Actin-related protein 5 (ARP5) in Saccharomyces cerevisiae [P53946]

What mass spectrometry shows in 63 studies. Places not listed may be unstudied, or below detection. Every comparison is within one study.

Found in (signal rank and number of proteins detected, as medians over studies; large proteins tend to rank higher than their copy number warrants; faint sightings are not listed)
* cultured cells  no. 1600 of 3500 (56 studies, middle half 1200 to 1900)
* colonies  no. 1500 of 2500 (1 study)

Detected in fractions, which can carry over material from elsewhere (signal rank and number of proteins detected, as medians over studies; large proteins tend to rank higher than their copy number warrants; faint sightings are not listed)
* cultured cells, chromatin  no. 170 of 4300 (2 studies, 140 to 200)
* cultured cells, nucleus  no. 700 of 3400 (2 studies, 560 to 840)
* cultured cells, crude membranes  no. 980 of 3500 (1 study)

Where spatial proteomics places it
* nucleus  yeast cells

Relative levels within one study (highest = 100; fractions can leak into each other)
* fractions of cultured cells: whole 100, crude membranes 73, carbonate-washed membranes 22, ER membranes, Rtn1 immunoisolation 18
* fractions of cultured cells: 30 kDa filter retentate 100, 100 kDa filter retentate 24, 50 kDa filter retentate 15
* fractions of cultured cells: 1,000 g pellet 100, 3,000 g pellet 78, 78,000 g pellet 77, 6,000 g pellet 70, down to cytosol 36

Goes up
* nitrogen limitation (C/N 50) vs carbon limitation, in Saccharomyces cerevisiae chemostat cultures at dilution rate 0.2 per hour: 1.5x (n=2)

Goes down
* 46 °C for 30 min vs 25 °C, in soluble fraction of Saccharomyces cerevisiae cultures: 3.4x (n=3)
* Zeocin vs untreated, in wild-type cells, in chromatin fraction of alpha-factor G1-arrested Saccharomyces cerevisiae cells: 2.9x (n=3)

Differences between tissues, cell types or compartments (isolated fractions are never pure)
* Elo3-isolated ER membranes vs whole cell lysate, in Saccharomyces cerevisiae cells expressing Elo3 bait grown in SCD complete medium: 2.4x lower (n=3)
* Rtn1-isolated ER membranes vs whole cell lysate, in Saccharomyces cerevisiae cells expressing Rtn1 bait grown in SCD complete medium: 2.4x lower (n=3)

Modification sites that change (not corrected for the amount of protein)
* S3 phosphorylation (P53946): nitrogen starvation vs exponential growth, wild type, in Saccharomyces cerevisiae wild-type cells grown in synthetic dextrose complete medium: 1.6x higher (n=6)
* S7 phosphorylation (P53946): rapamycin for 1 h vs untreated, in npr1 deletion cells, in Saccharomyces cerevisiae cells grown in synthetic dextrose complete medium: 2x higher (n=3)
* S7 phosphorylation (P53946): nitrogen starvation vs exponential growth, wild type, in Saccharomyces cerevisiae wild-type cells grown in synthetic dextrose complete medium: 1.6x higher (n=6)
* S7 phosphorylation (P53946): starvation vs exponential growth, in Saccharomyces cerevisiae BY4741 cells: 3.2x higher (n=2)
* T24 phosphorylation (P53946): nitrogen starvation vs exponential growth, wild type, in Saccharomyces cerevisiae wild-type cells grown in synthetic dextrose complete medium: 1.5x higher (n=6)
* T24 phosphorylation (P53946): starvation vs exponential growth, in Saccharomyces cerevisiae BY4741 cells: 6.6x higher (n=2)